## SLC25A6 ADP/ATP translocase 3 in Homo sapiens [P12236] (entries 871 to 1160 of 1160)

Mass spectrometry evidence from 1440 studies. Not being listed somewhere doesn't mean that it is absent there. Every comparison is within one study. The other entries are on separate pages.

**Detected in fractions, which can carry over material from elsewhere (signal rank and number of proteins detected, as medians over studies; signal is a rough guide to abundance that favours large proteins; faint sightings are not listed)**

- HT-1197 cells, amyloid fraction | #38 of 1500 (1 study)
- NLF cells, plasma membrane | #66 of 4300 (1 study)
- KOPN-8 cells, cell surface | #48 of 2100 (1 study)
- BV-173 cells, cell surface | #55 of 2500 (1 study)
- HEK293T cells, mitochondria | #58 of 2800 (3 studies, 32 to 130)
- 16HBE14o- cells, microvesicles (Homo sapiens with Mycobacteroides abscessus) | #75 of 4500 (1 study)
- Jurkat cells, nucleus | #49 of 1900 (1 study)
- RPMI 8226 cells, cell surface | #62 of 2900 (2 studies, 11 to 110)
- IMR-5 cells, plasma membrane | #80 of 4500 (1 study)
- pancreatic stellate cells, cell surface | #55 of 1800 (1 study)
- trophectoderm stem cells, nanovesicles | #60 of 2100 (1 study)
- trophectoderm stem cells, cell surface | #42 of 1000 (1 study)
- REH cells, cell surface | #64 of 2300 (1 study)
- Kelly cells, plasma membrane | #80 of 3400 (1 study)
- SEM cells, cell surface | #70 of 2400 (1 study)
- MOLM-13 cells, mitochondria | #67 of 2100 (1 study)
- HCT116 cells, nucleus | #96 of 4100 (2 studies, 49 to 140)
- kidney tubulointerstitium, cellular fraction | #68 of 2000 (1 study)
- SU-DHL-5 cells, chromatin | #89 of 3400 (1 study)
- iPSC-derived cardiac fibroblast matrix, decellularized extracellular matrix | #120 of 5700 (1 study)
- HEK293 cells, polysome fractions 11-20 | #78 of 2300 (1 study)
- neuroblastoma xenograft, plasma membrane | #110 of 4300 (1 study)
- glomerulus, cellular fraction | #81 of 2300 (1 study)
- K562 cells, mitochondria | #98 of 3100 (1 study)
- BEAS-2B cells, cytoplasm | #110 of 3800 (1 study)
- SUM159PT cells, lipid droplets | #45 of 620 (1 study)
- U2OS cells, mitochondria-enriched membranes | #120 of 3900 (1 study)
- umbilical vein endothelial cells, mitochondria | #100 of 2900 (1 study)
- brain white matter, myelin | #140 of 4600 (1 study)
- RPE1 cells, DNA-protein cross-links | #100 of 2200 (1 study)
- fetal cortex cerebroids, insoluble extracellular matrix fraction | #120 of 2500 (1 study)
- BEAS-2B cells, nucleus | #140 of 3600 (1 study)
- THP-1 macrophages, lipid droplets | #95 of 1600 (1 study)
- bronchial epithelial cells, mucus | #150 of 4000 (1 study)
- virions (Human betaherpesvirus 5 with Homo sapiens) | #120 of 2300 (2 studies, 63 to 170)
- DOK cells, migrasomes | #120 of 2300 (1 study)
- umbilical vein endothelial cells, mitochondria (Homo sapiens with Acinetobacter baumannii) | #130 of 2600 (1 study)
- HEK293 cells, mitochondria | #140 of 2800 (6 studies, 23 to 290)
- NBL-S cells, plasma membrane | #190 of 4800 (1 study)
- TOM-1 cells, cell surface | #130 of 2300 (1 study)
- U2OS cells, mitochondrial membranes | #170 of 3600 (1 study)
- cerebral cortex, synaptosomes | #83 of 840 (1 study)
- cerebral cortex, insoluble fraction | #99 of 1200 (1 study)
- prefrontal cortex, large extracellular vesicles | #96 of 1100 (1 study)
- Man-13 embryonic stem cells, culture medium | #140 of 2300 (1 study)
- J82 cells, extracellular matrix | #63 of 430 (1 study)
- HCT116 cells, mitochondria | #130 of 1900 (2 studies)
- myoblasts, membranes | #170 of 3000 (1 study)
- A549 cells, nucleus | #120 of 1500 (1 study)
- cerebral cortex, sarkosyl-insoluble fraction | #130 of 1800 (1 study)
- placenta, extracellular matrix | #100 of 1100 (1 study)
- lung adenocarcinoma cell lines, membranes | #160 of 2200 (1 study)
- HEK293 cells, exported nanoparticle-condensate complexes | #170 of 2500 (1 study)
- B cells, cell surface | #68 of 380 (1 study)
- gastric mucus, mucus | #110 of 970 (1 study)
- substantia nigra, neuromelanin granules | #150 of 1800 (1 study)
- L363 cells, cell surface | #200 of 3000 (1 study)
- blood plasma, extracellular vesicles | #190 of 2500 (3 studies, 180 to 500)
- MM.1S cells, cell surface | #210 of 2900 (1 study)
- B cells, cell surface (Homo sapiens with Human gammaherpesvirus 4) | #80 of 410 (1 study)
- MRC-5 cells, membranes | #230 of 2800 (1 study)
- NB-EBC1 cells, plasma membrane | #300 of 5000 (1 study)
- frontal cortex, extracellular matrix | #130 of 900 (1 study)
- Huh7 cells, polysomes (Homo sapiens with Zika virus) | #140 of 960 (1 study)
- U2OS cells, nucleus | #180 of 1600 (1 study)
- liver, RIPA-soluble fraction | #210 of 2200 (1 study)
- BLaER1 cells, chromatin | #320 of 4800 (1 study)
- MDA-MB-231 cells, cell surface | #97 of 450 (1 study)
- skeletal muscle, mitochondria-enriched fraction | #150 of 1100 (1 study)
- ARH-77 cells, cell surface | #230 of 2500 (1 study)
- HPDE6-C7 cells, cell-derived extracellular matrix | #110 of 570 (1 study)
- BJ fibroblasts, protein aggregates | #180 of 1500 (1 study)
- vascular smooth muscle cells, extracellular matrix | #110 of 480 (1 study)
- Huh7 cells, polysomes | #160 of 990 (1 study)
- white matter, extracellular vesicles | #300 of 3500 (1 study)
- HCT116 cells, membranes | #250 of 2400 (1 study)
- HEK293 cells, soluble fraction | #350 of 4200 (1 study)
- HEK293T cells, culture medium | #220 of 1600 (1 study)
- lung scaffold, decellularized extracellular matrix | #120 of 480 (1 study)
- angular gyrus, Sarkosyl-soluble fraction | #350 of 4000 (1 study)
- spinal cord, insoluble fraction | #150 of 690 (1 study)
- Huh7 cells, polysomes (Homo sapiens with Poliovirus) | #180 of 990 (1 study)
- MDA-MB-231 cells, membranes | #370 of 4300 (1 study)
- pancreatic cancer cell lines, nucleus | #300 of 2800 (1 study)
- nasal epithelial cells, mucus | #360 of 4000 (1 study)
- vascular smooth muscle cells, extracellular vesicles | #350 of 3900 (1 study)
- Huh7 cells, polysomes (Homo sapiens with Dengue virus) | #170 of 880 (1 study)
- substantia nigra, synaptosomes | #190 of 1100 (1 study)
- coronary artery endothelial cells, nucleus | #200 of 1200 (1 study)
- AMO-1 cells, cell surface | #290 of 2400 (2 studies, 190 to 380)
- UM-UC-3 cells, extracellular matrix | #160 of 650 (1 study)
- virions (Zaire ebolavirus with Homo sapiens) | #350 of 3300 (1 study)
- adipocytes, extracellular vesicles | #190 of 920 (1 study)
- engineered vascular tissue, soluble extract | #590 of 8100 (1 study)
- hippocampus, extracellular matrix | #150 of 500 (1 study)
- MDA-MB-231 cells, nucleus | #450 of 4600 (1 study)
- T128 cells, cell surface | #350 of 2800 (1 study)
- foreskin fibroblasts, cytoplasm | #510 of 5900 (1 study)
- HEK293T cells, microsomes | #540 of 6400 (1 study)
- engineered vascular tissue, ECM-enriched extract (guanidine) | #610 of 7800 (1 study)
- HEK293 cells, nucleoplasm | #420 of 3700 (2 studies, 300 to 540)
- HEK293T cells, FUS droplets | #340 of 2400 (1 study)
- parietal cortex, extracellular matrix | #170 of 590 (1 study)
- SiHa cells, cytoplasm | #330 of 2200 (1 study)
- REH cells, nucleus | #270 of 1400 (1 study)
- caudate nucleus, extracellular vesicles | #220 of 840 (1 study)
- glomerulus, extracellular matrix-enriched fraction | #250 of 1100 (1 study)
- frontal cortex, high-speed pellet | #250 of 1100 (1 study)
- iPSC-derived cortical neurons, insoluble fraction | #450 of 3200 (1 study)
- U2OS cells, microtubule-enriched residue | #420 of 2800 (1 study)
- prefrontal cortex, extracellular vesicles | #240 of 820 (1 study)
- brain, extracellular matrix | #290 of 1200 (1 study)
- trophectoderm stem cells, extracellular vesicles | #400 of 2300 (1 study)
- kidney organoids, extracellular matrix | #520 of 3500 (1 study)
- HEK293T cells, gel filtration complex fractions | #360 of 1500 (1 study)
- HBEC34-KT cells, culture medium | #660 of 5000 (1 study)
- Jurkat cells, extracellular vesicles | #650 of 4600 (1 study)
- MCF7 cells, membrane and organelle fraction | #410 of 1800 (1 study)
- frontal cortex, sarkosyl-insoluble fraction | #470 of 2100 (1 study)
- kidney tubulointerstitium, extracellular matrix-enriched fraction | #400 of 1500 (1 study)
- frontal cortex, aggregate-depleted supernatant | #410 of 1500 (1 study)
- A549 cells, late endosomes (Homo sapiens with Influenza A virus) | #900 of 7200 (1 study)
- HUVEC, extracellular matrix deposit | #440 of 1700 (1 study)
- KBM-7 cells, chromatin | #610 of 3200 (1 study)
- PC-3 cells, extracellular vesicles | #650 of 3600 (1 study)
- liver, RIPA-insoluble fraction | #440 of 1600 (1 study)
- fetal cortex cerebroids, soluble ECM fraction | #590 of 2800 (1 study)
- foreskin fibroblasts, nucleus | #760 of 4500 (1 study)
- U2OS cells, mitochondria | #530 of 2100 (1 study)
- skin, amyloid fibril extract | #500 of 1900 (1 study)
- U2OS cells, chromatin | #730 of 3600 (2 studies, 460 to 1000)
- NCI-H358 tumoroids, extracellular matrix extract | #650 of 2500 (1 study)
- HAP1 cells, nucleus | #660 of 2400 (1 study)
- ascites, extracellular vesicles | #770 of 2900 (1 study)
- brain, sarkosyl-insoluble fraction | #720 of 2500 (1 study)
- HEK293F cells, nucleus | #1000 of 5100 (1 study)
- HEK293T cells, lysosomes | #760 of 2700 (1 study)
- HEK293 cells, Sarkosyl-soluble fraction | #860 of 3300 (1 study)
- A549 cells, early endosomes (Homo sapiens with Influenza A virus) | #1300 of 7400 (1 study)
- pancreatic cancer cell lines, cell surface | #960 of 3600 (1 study)
- HEK293 cells, chromatin | #1100 of 4500 (1 study)
- HEK293F cells, cytoplasm | #1300 of 5700 (1 study)
- PC-3 cells, membranes | #1200 of 4600 (1 study)
- K562 cells, NP-40-soluble fraction | #1300 of 5400 (1 study)
- IMR-90 cells, insoluble fraction | #1800 of 7300 (1 study)
- fibroblasts, organelles | #1700 of 6700 (1 study)
- fibroblasts, organelles (Homo sapiens with Murine respirovirus) | #1800 of 6700 (1 study)

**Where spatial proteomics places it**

- mitochondrion | NCI-H1568 cells, NCI-H1975 cells, NCI-H2009 cells, NCI-H727 cells, MRC-5 cells, fibroblasts, HFFF2 cells, U2OS cells, liver, HEK293 cells, SGBS adipocytes, THP-1 cells, iNeurons, iPSC-CMs, CFBE41o- cells, A549 cells

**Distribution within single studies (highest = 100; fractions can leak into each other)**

- SK-BR-3 cells 100, HCC1954 cells 85, LCC2 cells 67, BT-549 cells 59, down to HCC70 cells 24
- MDA-MB-157 cells 100, SUM149PT cells 44, CAL-51 cells 40, MCF7 cells 38, down to HCC38 cells 18
- hepatocytes 100, Kupffer cells 46, hepatic stellate cells 46, liver sinusoidal endothelial cells 26
- EBV B lymphoblastoid cells cell surface 100, RS4;11 cells cell surface 88, BEL-1 cells cell surface 63, SUP-B15 cells cell surface 47, down to TOM-1 cells cell surface 21
- dermis 100, subcutis 84, stratum corneum 43, epidermis 39
- SK-MEL-1 cells 100, SH-4 cells 77, SK-MEL-3 cells 53, RPMI-7951 cells 43, down to A375 cells 26
- KYSE-270 cells 100, TT cells 59, SU.86.86 cells 58, COR-L24 cells 31
- Hs 766T cells 100, MIA PaCa-2 cells 55, PL45 cells 36, AsPC-1 cells 29
- MKN cells 100, NUGC cells 40, HFE cells 39
- fractions of trophectoderm stem cells: nanovesicles 100, whole 38, extracellular vesicles 16
- PLC/PRF/5 cells 100, HuH-6 cells 67, SNU-387 cells 54, Huh7 cells 53, down to Hep3B cells 22
- BLM cells 100, NCI-H2030 cells 86, SK-MEL-2 cells 67, NCI-H1975 cells 61, down to Jurkat cells 34
- MIA PaCa-2 cells 100, Panc 10.05 cells 78, AsPC-1 cells 57, PANC-1 cells 56, down to HPAC cells 37
- PLC/PRF/5 cells 100, Huh-6 cells 68, SNU-387 cells 55, Huh7 cells 52, down to Hep3B cells 22
- CaOV3 cells 100, A2780 cells 78, ES-2 cells 74, SK-OV-3 cells 68, down to KURAMOCHI cells 46
- gastric tumor tissue 100, gastric tumor stroma 42, gastric tumor tissue immune cells 28
- MCF10A cells 100, MDA-MB-231 cells 84, BT-549 cells 48
- fractions of MDA-MB-231 cells: motile vesicles 100, blebbisomes 83, large extracellular vesicles 51, small extracellular vesicles 1

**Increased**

- human 22Rv1 prostate cancer cells | PeS-9 (4 µM, 48 h) vs DMSO vehicle | 1.6-fold (n=3)
- human 22Rv1 prostate cancer cells vs human RWPE-1 benign prostate epithelial cells | 22Rv1 prostate cancer cells vs benign RWPE-1 cells, both in MEM | 1.5-fold (n=3)
- human A375 melanoma cells | CR-1-31-B (10 nM, 36 h) vs DMSO | 1.9-fold (n=4)
- human ASC/TERT1 adipose-derived mesenchymal stem cells carrying an empty vector | osteogenic induction for 14 days vs growth medium (day 0), mock control cells | 1.7-fold (n=3)
- human ASC/TERT1 adipose-derived mesenchymal stem cells carrying a control shRNA vector | osteogenic induction for 14 days vs growth medium (day 0), control shRNA cells | 2.1-fold (n=3)
- primary B cells isolated from human peripheral blood and cultured | EBV infection (2 days) vs uninfected | 1.4-fold (n=3)
- primary B cells isolated from human peripheral blood and cultured | EBV infection (4 days) vs uninfected | 1.5-fold (n=3)
- primary B cells isolated from human peripheral blood and cultured | EBV infection (7 days) vs uninfected | 1.4-fold (n=3)
- primary B cells isolated from human peripheral blood and cultured | EBV infection (14 days) vs uninfected | 1.4-fold (n=3)
- primary B cells isolated from human peripheral blood and cultured | EBV infection (28 days) vs uninfected | 1.5-fold (n=3)
- sorted CD14++CD16- classical blood monocytes of adults | ARDS vs healthy control | 2.1-fold (n=4)
- human bone marrow-derived mesenchymal stromal cells expanded in culture | adipogenic differentiation (14 days) vs undifferentiated | 2.5-fold (n=5)
- human Calu-3 lung adenocarcinoma cells | ancestral SARS-CoV-2 (3 days) vs not infected | 1.5-fold (n=3)
- 10-week cortical organoids differentiated from human induced pluripotent stem cells vs human induced pluripotent stem cells (UCLiOO017-A-1 line) | cortical organoids (BrainPhys medium) vs undifferentiated iPSCs | 3.4-fold (n=3)
- adipocytes differentiated in culture from stromal vascular fraction cells of human subcutaneous adipose tissue | rosiglitazone vs solvent control | 2.6-fold (n=7)
- human GSC456 glioblastoma stem cells | YRDC knockdown vs control knockdown, both in high threonine medium | 1.4-fold (n=4)
- human HEK293 wild-type cells | hypoxia (1% O2, 1 week) vs normoxia (21% O2) | 1.6-fold (n=3)
- human HEK293T cells | MG132 vs DMSO in cysteine-free medium | 2.6-fold (n=4)
- human HFF-1 foreskin fibroblasts | HCMV infection (72 h) vs mock, in wild-type cells | 1.7-fold (n=4)
- human HFF-1 foreskin fibroblasts | HCMV infection (72 h) vs mock, in ZAP knockout cells | 1.7-fold (n=4)
- human Huh7 hepatoma cells | MERS-CoV infection (24 h) vs mock | 1.3-fold (n=3)
- human IMR-32 neuroblastoma cells stably transduced with shRNA lentivirus | PHLDA1 silencing vs control shRNA | 1.5-fold (n=5)
- human iPSC-derived NGN2-induced glial-free excitatory neurons (igNeurons) differentiated from iPSCs | day 40 neurons vs undifferentiated iPSCs | 1.5-fold (n=3)
- human iPSC-derived cardiomyocytes | day 60 vs day 5 of maturation, cTnC D65A mutant | 6.6-fold (n=3)
- human iPSC-derived endothelial cells vs human induced pluripotent stem cells | iPSC-derived endothelial cells (day 21) vs undifferentiated iPSCs | 2.1-fold (n=3)
- human NGN3-inducible iPSC-derived neurons (NGN3m line) differentiated in culture | day 3 vs day 0 of doxycycline-induced NGN3 differentiation | 1.6-fold (n=3)
- human NGN3-inducible iPSC-derived neurons (NGN3m line) differentiated in culture | day 5 vs day 0 of doxycycline-induced NGN3 differentiation | 2.4-fold (n=3)
- human NGN3-inducible iPSC-derived neurons (NGN3m line) differentiated in culture | day 5 vs day 3 of doxycycline-induced NGN3 differentiation | 1.5-fold (n=3)
- human Ff-I01 iPSCs differentiated into hepatocyte-like cells in 2D culture | day 7 of differentiation vs day 0 iPSCs | 1.9-fold (n=3)
- human Ff-I01 iPSCs differentiated into hepatocyte-like cells in 2D culture | day 9 of differentiation vs day 0 iPSCs | 1.6-fold (n=3)
- human Ff-I01 iPSCs differentiated into hepatocyte-like cells in 2D culture | day 11 of differentiation vs day 0 iPSCs | 2.1-fold (n=3)
- human Ff-I01 iPSCs differentiated into hepatocyte-like cells in 2D culture | day 13 of differentiation vs day 0 iPSCs | 2.7-fold (n=3); this study has 2 more such comparisons
- human jejunal enteroids derived from adult stem cells | apical-out suspension culture vs Matrigel culture, both in differentiation medium for 6 days | 1.5-fold (n=4)
- human K562 chronic myeloid leukemia cells and their imatinib-resistant derivative ImR | imatinib-resistant ImR vs parental K562, both drug-free | 1.4-fold (n=4)
- RIPA-insoluble protein fraction of human liver tissue | severe alcohol-related hepatitis vs healthy liver | 1.9-fold (n=11)
- human LNCaP prostate cancer cells vs human RWPE-1 benign prostate epithelial cells | LNCaP prostate cancer cells vs benign RWPE-1 cells, both in MEM | 1.9-fold (n=3)
- airway cells laser-microdissected from human lung tissue sections | fibrotic uninvolved airways vs non-fibrotic control airways | 2.2-fold (n=6)
- airway cells laser-microdissected from human lung tissue sections | fibrotic honeycomb airways vs non-fibrotic control airways | 2.6-fold (n=6)
- human MDA-MB-231 triple-negative breast cancer cells | cisplatin-resistant vs cisplatin-sensitive | quantified only in cisplatin resistant (n=3)
- human MDA-MB-231BR breast cancer cells | Plasmax vs DMEM culture medium | 2.7-fold (n=3)
- pancreatic cells differentiated in vitro from human embryonic stem cell line HUES8 | day 59 duct-like organoids vs day 13 pancreatic progenitors | 1.7-fold (n=3)
- human RPTEC/TERT1 renal proximal tubular epithelial cells | FLCN knockout vs FLCN wild-type | 1.5-fold (n=3)
- human SH-SY5Y neuroblastoma cells | retinoic acid in 10% FBS for 6 days vs undifferentiated | 2.9-fold (n=3)
- human SH-SY5Y neuroblastoma cells | retinoic acid then retinoic acid plus TPA in 10% FBS for 6 days vs undifferentiated | 2.4-fold (n=3)
- human SH-SY5Y neuroblastoma cells | retinoic acid in 3% FBS for 6 days vs undifferentiated | 1.9-fold (n=3)
- human SH-SY5Y neuroblastoma cells | retinoic acid then retinoic acid plus TPA in 3% FBS for 6 days vs undifferentiated | 1.9-fold (n=3)
- vastus lateralis skeletal muscle of adult women | long-term endurance training vs untrained, in women | 1.4-fold (n=8)
- full-thickness skin biopsies from leg wounds of healthy older adults | 2 days after wounding vs 1 day after wounding | 1.4-fold (n=14)
- full-thickness skin biopsies from leg wounds of healthy older adults | 7 days after wounding vs 1 day after wounding | 1.3-fold (n=14)
- formalin-fixed paraffin-embedded soft tissue sarcoma tumours from patients | leiomyosarcoma vs undifferentiated pleomorphic sarcoma | 1.6-fold (n=10)
- patient-derived SU-DIPGXIII diffuse midline glioma cells | FB23-2 (8 µM, 24 h) vs DMSO | 1.7-fold (n=3)
- human THP-1 cells | Semliki Forest virus infection vs mock | 1.7-fold (n=4)
- PMA-differentiated human THP-1 macrophages stimulated with LPS and IFNγ for 3 h | 2-bromopalmitate vs DMSO vehicle | 1.6-fold (n=3)
- PMA-differentiated human THP-1 macrophages vs human THP-1 cells | PMA-differentiated M0 macrophages vs undifferentiated THP-1 monocytes | 2.4-fold (n=3)
- human VL-17A cells (HepG2 derivative overexpressing alcohol dehydrogenase and CYP2E1) | 100 mM ethanol for 48 h vs untreated | 1.5-fold (n=5)

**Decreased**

- human A673 Ewing sarcoma cells with doxycycline-inducible EWSR1-FLI1 shRNA | doxycycline-induced EWSR1-FLI1 knockdown vs untreated | 1.6-fold (n=3)
- primary human brain astrocytes cultured from healthy cortical tissue | SARS-CoV-2 infection vs mock | 1.3-fold (n=3)
- primary human brain astrocytes cultured from healthy cortical tissue | HIV-1 and SARS-CoV-2 co-infection vs mock | 1.4-fold (n=3)
- large extracellular vesicles isolated from blood plasma of healthy adults | 7 days storage vs immediate processing, citrate tube | 21-fold (n=3)
- human BT-549 breast cancer cells vs human MCF-10A breast epithelial cells | BT-549 triple-negative breast cancer cells vs non-tumorigenic MCF-10A cells | 2-fold (n=9)
- engineered cardiac microtissues from human embryonic stem cell-derived cardiomyocytes and fibroblasts | hESC-macrophage engraftment vs no macrophages, day 3 | 1.6-fold (n=7)
- chronically stimulated human primary CD8+ T cells expanded in culture | TWS119 (7 µmol/L) vs DMSO | 1.5-fold (n=3)
- human cerebral organoids derived from stem cells | day 25 vs day 0 of differentiation | 1.4-fold (n=4)
- human cerebral organoids derived from stem cells | day 43 vs day 0 of differentiation | 1.6-fold (n=4)
- human cerebral organoids derived from stem cells | day 70 vs day 0 of differentiation | 1.5-fold (n=4)
- human cerebral organoids derived from stem cells | day 120 vs day 0 of differentiation | 1.6-fold (n=4)
- human neocortex-derived neuroepithelial stem cell cultures | 60 days of differentiation vs undifferentiated stem cells | 1.8-fold (n=3)
- human neocortex-derived neuroepithelial stem cell cultures | 90 days of differentiation vs undifferentiated stem cells | 2.8-fold (n=3)
- human HCT116 colorectal cancer cells | CSC-enriched spheroids in serum-free 3D culture vs adherent parental cells in serum-containing medium | 1.9-fold (n=3)
- hepatic progenitor cells (day 9 of differentiation) derived from human embryonic stem cells | HNF4A DNA-binding domain deletion vs wild type, at day 9 | 1.8-fold (n=4)
- human HT-29 colorectal adenocarcinoma cells | 25 µM mitragynine (24 h) vs DMSO vehicle | 1.7-fold (n=5)
- human HT-29 colorectal adenocarcinoma cells | 50 µM mitragynine (24 h) vs DMSO vehicle | 1.6-fold (n=5)
- H9 human embryonic stem cells differentiating into induced neurons by NGN2 induction | day 4 vs day 0 of neuronal differentiation | 1.4-fold (n=2)
- H9 human embryonic stem cells differentiating into induced neurons by NGN2 induction | day 6 vs day 0 of neuronal differentiation | 1.4-fold (n=2)
- human induced pluripotent stem cells 201B7 vs human dermal fibroblasts HDF1388 in culture | iPSC 201B7 vs parental dermal fibroblasts | 5-fold (n=3)
- intestinal biopsies (ileum or colon) from newly diagnosed, treatment-naive patients and healthy controls | Crohn's disease vs healthy control | 1.8-fold (n=67)
- immortalized human KM155C25 skeletal muscle satellite cells | differentiation day 3 (72 h) vs proliferating myoblasts (day -1) | 1.4-fold (n=3)
- immortalized human KM155C25 skeletal muscle satellite cells | differentiation day 4 (96 h) vs proliferating myoblasts (day -1) | 1.4-fold (n=3)
- 3D neural stem cell spheroids derived from human SBAD2 iPSCs by neural induction vs human SBAD2 induced pluripotent stem cells | day 21 neural stem cells vs day 0 iPSCs | 1.8-fold (n=5)
- human SH-SY5Y neuroblastoma cells | differentiated vs undifferentiated, wild type | 1.6-fold (n=3)
- sonicate fluid from arthroplasty components removed at revision surgery from people | periprosthetic joint infection vs non-infectious arthroplasty failure | 2.8-fold (n=24)
- human SU-DHL-6 diffuse large B cell lymphoma cells | DOT1L inhibitor plus EZH2 inhibitor vs DMSO | 1.5-fold (n=4)
- visceral abdominal adipose tissue of adults | severe obesity vs non-obese controls | 1.8-fold (n=16)

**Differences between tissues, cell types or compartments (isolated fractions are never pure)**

- Homo sapiens | embryonal carcinoma cells vs foreskin fibroblasts | 1.7-fold higher (n=3)
- Homo sapiens A549 cells | late vs early endosomes, infected without amphotericin B | 1.6-fold higher (n=3)
- Homo sapiens extracellular vesicles | adipocyte-fraction EVs vs stromal vascular fraction EVs | 2.4-fold higher (n=11)
- extracellular vesicles isolated by density gradient from postmortem brain tissue of individuals with Alzheimer's disease | density fraction 4 (endo-lysosomal-enriched EVs) vs fraction 1 (plasma membrane-enriched EVs) | 1.8-fold higher (n=8)
- extracellular vesicles isolated by density gradient from postmortem brain tissue of individuals with Alzheimer's disease | density fraction 7 (mitochondria-enriched EVs) vs fraction 4 (endo-lysosomal-enriched EVs) | 3.9-fold higher (n=8)
- extracellular vesicles isolated by density gradient from postmortem brain tissue of individuals with Alzheimer's disease | density fraction 8 vs fraction 1 | 17-fold higher (n=5)
- Homo sapiens CD4+ T cells | membrane/organelle fraction vs cytosol, resting cells | 6.1-fold higher (n=3)
- Homo sapiens | cultured fibroblasts vs cultured keratinocytes | 2.3-fold lower (n=5)
- laser-capture microdissected formalin-fixed lung tissue from humans | fibroblastic foci vs IPF alveoli | 1.7-fold higher (n=12)
- Homo sapiens | tumor cell regions vs cancer-associated fibroblast regions | 2.1-fold higher (n=3)
- Homo sapiens HEK293F cells | nuclear fraction vs cytoplasmic fraction | 1.5-fold higher (n=4)
- human HEK293T cells expressing cleavable epitope-tagged SEC61b | microsomes vs cell lysate | 3.2-fold lower (n=3)
- Homo sapiens | hepatic stellate cells vs hepatocytes | 2.1-fold lower (n=3)
- Homo sapiens | Huh-7 Lunet hepatoma cells vs HEK293 cells | 2-fold lower (n=4)
- Homo sapiens | HUVECs vs iPSCs | 1.7-fold higher (n=3)
- extracellular vesicles from conditioned medium of human Jurkat cells | 30,000 g pellet vs 10,000 g pellet | 3-fold lower (n=3)
- extracellular vesicles from conditioned medium of human Jurkat cells | 100,000 g pellet vs 10,000 g pellet | 11-fold lower (n=3)
- Homo sapiens | KURAMOCHI vs CAOV3 cells | 2.1-fold lower (n=6)
- Homo sapiens | liver sinusoidal endothelial cells vs hepatocytes | 3.8-fold lower (n=3)
- laser-microdissected formalin-fixed paraffin-embedded lung sections from people with idiopathic pulmonary fibrosis | blood vessels vs alveoli | 2-fold lower (n=3)
- extracellular vesicles from human MDA-MB-231 breast cancer cells | MoVes vs small EVs | 200-fold higher (n=3)
- Homo sapiens | hSYN1::dTomato+ neurons vs SOX2::EGFP+ progenitors at day 40 | 1.7-fold higher (n=3)
- Homo sapiens | hSYN1::dTomato+ neurons vs SOX2::EGFP+ progenitors at day 60 | 1.4-fold higher (n=3)
- Homo sapiens prefrontal cortex | large EVs vs small EVs, both from non-demented controls | 5.7-fold higher (n=3, technical repeats)
- Homo sapiens skeletal muscle | type II vs type I fibers, before training | 1.6-fold lower (n=12)
- human SW480 colorectal cancer cells | large extracellular vesicles vs cell lysate | 23-fold lower (n=3)
- human SW480 colorectal cancer cells | small membrane-bound remnants vs cell lysate | 6.7-fold lower (n=3)
- human SW620 colorectal cancer cells | large extracellular vesicles vs cell lysate | 40-fold lower (n=3)
- human SW620 colorectal cancer cells | small membrane-bound remnants vs cell lysate | 4.9-fold lower (n=3)
- Homo sapiens trophectoderm stem cells | extruded nanovesicles vs whole cell lysate | 2.2-fold higher (n=5)
- Homo sapiens trophectoderm stem cells | extracellular vesicles vs whole cell lysate | 2.2-fold lower (n=6)
- Homo sapiens | whole adipose tissue vs stromal vascular fraction | 1.6-fold lower (n=7)
- laser-microdissected formalin-fixed post-mortem human brain tissue | white matter vs cortex in control brain | 2.1-fold lower (n=3)

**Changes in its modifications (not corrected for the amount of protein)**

- K105 ubiquitination (diGly remnant on lysine) (P12236): human SH-SY5Y cells | CCNF knockout vs wild type | 2.2-fold higher (n=4)
- K49 acetylation (P12236): human HAP1 cells | MS-275 (3 µM, 24 h) vs untreated | 1.5-fold lower (n=3)
- K49 acetylation (P12236): human HAP1 cells | HDAC3 knockout with catalytically inactive HDAC3 vs wild type | 1.6-fold higher (n=3)
- S22 phosphorylation (P12236): human cardiac myocytes (HCM) in culture | 10% serum (10 min) vs untreated | 10-fold lower (n=4)
- S22 phosphorylation (P12236): human DLD-1 cells | 10% serum (10 min) vs untreated | 2.9-fold lower (n=4)
- S22 phosphorylation (P12236): human ML-1 cells | 10% serum (10 min) vs untreated | 3.8-fold lower (n=4)
- S42 phosphorylation (P12236): human BL-2 Burkitt lymphoma cells | 30 min anti-IgM stimulation vs unstimulated, both with DMSO solvent | 1.3-fold lower (n=2)
- T84 phosphorylation (P12236): human pancreatic ductal adenocarcinoma cells | copanlisib plus subasumstat (24 h) vs vehicle control (24 h) | 1.7-fold higher (n=3)